Title: Rattus norvegicus Lamin-B1 (Lmnb1) [P70615]

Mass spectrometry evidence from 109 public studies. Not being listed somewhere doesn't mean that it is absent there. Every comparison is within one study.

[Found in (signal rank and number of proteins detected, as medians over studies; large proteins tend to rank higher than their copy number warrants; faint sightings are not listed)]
- oligodendrocyte precursor cells [rank 32 of 3400 (1 study)]
- thymus [rank 38 of 3800 (1 study)]
- R28 cells [rank 56 of 4200 (1 study)]
- heart primordium [rank 79 of 7200 (1 study)]
- ependymal cells [rank 36 of 1100 (1 study)]
- primitive heart tube [rank 95 of 7100 (1 study)]
- INS-1 cells [rank 110 of 5000 (1 study)]
- Sertoli cells [rank 110 of 4400 (1 study)]
- spleen [rank 130 of 2600 (1 study)]
- INS-1 832/13 cells [rank 150 of 3200 (1 study)]
- periodontal ligament [rank 67 of 600 (1 study)]
- atrial cardiomyocytes [rank 180 of 4400 (1 study)]
- cardiomyocyte-neuron co-culture [rank 150 of 2500 (1 study)]
- neurointermediate lobe of pituitary [rank 320 of 7000 (1 study)]
- glomerulus [rank 310 of 6200 (1 study)]
- colon [rank 170 of 1800 (1 study)]
- cardiomyocytes [rank 260 of 4000 (3 studies, 150 to 530)]
- ovary [rank 200 of 2400 (1 study)]
- right atrium [rank 320 of 5700 (1 study)]
- lung [rank 300 of 5100 (3 studies, 260 to 430)]
- submandibular gland [rank 300 of 4700 (1 study)]
- lateral septum [rank 270 of 3800 (1 study)]
- skin [rank 120 of 780 (1 study)]
- INS-1E cells [rank 470 of 10000 (1 study)]
- tendon [rank 69 of 220 (1 study)]
- visual cortex [rank 210 of 1900 (1 study)]
- left atrium [rank 360 of 5600 (1 study)]
- cortical neurons [rank 290 of 3300 (2 studies, 170 to 420)]
- spermatocytes [rank 360 of 4300 (1 study)]
- heart ventricle [rank 250 of 2100 (1 study)]
- prostate [rank 360 of 3900 (1 study)]
- astrocytes [rank 300 of 2200 (2 studies, 210 to 390)]
- medial prefrontal cortex [rank 430 of 4500 (1 study)]
- spermatids [rank 440 of 4200 (1 study)]
- right ventricle [rank 400 of 3200 (2 studies, 300 to 490)]
- RCS cells [rank 420 of 3400 (1 study)]
- trigeminal ganglion [rank 520 of 4800 (1 study)]
- left ventricle [rank 560 of 5400 (1 study)]
- bone marrow mesenchymal stromal cells [rank 660 of 7300 (1 study)]
- cochlea [rank 350 of 2000 (1 study)]
- C6 cells [rank 250 of 1100 (2 studies, 160 to 350)]
- medial amygdala [rank 560 of 4500 (1 study)]
- NR8383 cells [rank 550 of 3700 (2 studies, 430 to 680)]
- heart left ventricle [rank 570 of 3300 (4 studies, 240 to 920)]
- hippocampus [rank 700 of 4400 (9 studies, middle half 350 to 900)]
- heart [rank 490 of 2100 (14 studies, middle half 440 to 640)]
- kidney tubules [rank 830 of 5900 (1 study)]
- nucleus accumbens [rank 850 of 5900 (2 studies, 290 to 1400)]
- skeletal muscle [rank 580 of 2600 (2 studies, 510 to 650)]
- cerebellum molecular layer [rank 830 of 5100 (1 study)]
- kidney [rank 790 of 4000 (6 studies, 740 to 880)]
- testis [rank 690 of 3000 (4 studies, 610 to 770)]
- PC12 cells [rank 780 of 3600 (1 study)]
- tibialis anterior muscle [rank 360 of 640 (1 study)]
- spinal cord [rank 1100 of 5500 (4 studies, 640 to 2400)]
- retina [rank 400 of 690 (1 study)]
- plantaris muscle [rank 530 of 1100 (1 study)]
- cerebellar white matter [rank 1100 of 4900 (1 study)]
- neocortex [rank 920 of 3300 (1 study)]
- muscle [rank 620 of 1400 (1 study)]
- cultured neuronal cells [rank 1300 of 6300 (1 study)]
- liver [rank 1000 of 3300 (13 studies, middle half 700 to 1100)]
- brain [rank 1000 of 3200 (7 studies, 270 to 1200)]
- NR8383 macrophages [rank 690 of 1300 (1 study)]
- cerebral cortex [rank 1200 of 3900 (1 study)]
- frontal cortex [rank 1700 of 5800 (2 studies, 440 to 2900)]
- spinal dorsal horn [rank 1100 of 1700 (1 study)]

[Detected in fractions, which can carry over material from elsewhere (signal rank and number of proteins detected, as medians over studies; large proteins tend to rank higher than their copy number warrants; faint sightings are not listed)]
- L6 myoblasts, membranes [rank 28 of 6200 (1 study)]
- INS-1E cells, nucleus [rank 77 of 9300 (1 study)]
- forebrain, nucleus [rank 27 of 850 (1 study)]
- spermatids, manchette [rank 96 of 1700 (1 study)]
- hippocampus, synaptoneurosomes [rank 150 of 3800 (1 study)]
- precision-cut lung slices, culture medium [rank 59 of 220 (1 study)]
- C6 cells, culture medium [rank 150 of 630 (1 study)]
- PC12 cells, culture medium [rank 570 of 1900 (1 study)]
- right ventricle, mitochondria [rank 640 of 2500 (1 study)]
- liver, microsomes [rank 1600 of 5400 (1 study)]

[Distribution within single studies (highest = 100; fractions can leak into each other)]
- spleen 100, lung 63, heart 23, kidney 21, down to liver 12
- lung 100, skeletal muscle 57, testis 44, kidney 42
- fractions of INS-1E cells: nucleus 100, whole 11, membranes 1, cytoplasm 1

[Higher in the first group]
- MCAO with 14 days reperfusion vs sham — right cerebral cortex of adult rats — 1.6× (n=4)

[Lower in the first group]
- 3 days of differentiation vs undifferentiated myoblasts — membrane-enriched fraction of rat L6 myoblast cell line differentiated into myotubes — 1.7× (n=3)
- 7-day myotubes vs undifferentiated myoblasts — membrane-enriched fraction of rat L6 myoblast cell line differentiated into myotubes — 2× (n=3)
- 6 days of differentiation vs undifferentiated — primary oligodendrocyte precursor cells from neonatal rat cortex, differentiated in culture — 2× (n=2)

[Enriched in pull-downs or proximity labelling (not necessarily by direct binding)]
- UV crosslinking vs no UV, after pacSph labelling — streptavidin pull-downs of pacSph-labelled sphingolipid-protein complexes from Sgpl1-knockout rat Ins1E cells — 5.5× (n=4, technical repeats)
- catalytically inactive Tent5a M1 pull-down vs uninduced control pull-down — anti-HA pull-downs from rat INS-1E cells — quantified only in Tent5a M1 (n=4)

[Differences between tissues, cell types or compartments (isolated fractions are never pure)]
- cytoplasm vs total lysate — Rattus norvegicus INS-1E cells — 59× lower (n=3)
- membrane fraction vs total lysate — Rattus norvegicus INS-1E cells — 42× lower (n=3)
- nucleus vs total lysate — Rattus norvegicus INS-1E cells — 8.3× higher (n=3)
- kidney vs lung — Rattus norvegicus — 2.7× lower (n=8, technical repeats)
- tubules vs glomeruli, after ex vivo perifusion — Rattus norvegicus — 3.4× lower (n=3)
- lung vs kidney — Rattus norvegicus — 2.2× higher (n=4)
- skeletal muscle vs liver, both fresh frozen — Rattus norvegicus — 2.2× higher (n=4)
- testis vs liver, both fresh frozen — Rattus norvegicus — 2× higher (n=4)
- testis vs liver — Rattus norvegicus — 1.7× higher (n=3)

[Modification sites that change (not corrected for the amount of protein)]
- S391 phosphorylation (P70615): hyperosmotic stress vs untreated — differentiated rat L6 myotubes — 1.5× lower (n=3)
- S393 phosphorylation (P70615): hyperosmotic stress vs untreated — differentiated rat L6 myotubes — 1.5× lower (n=3)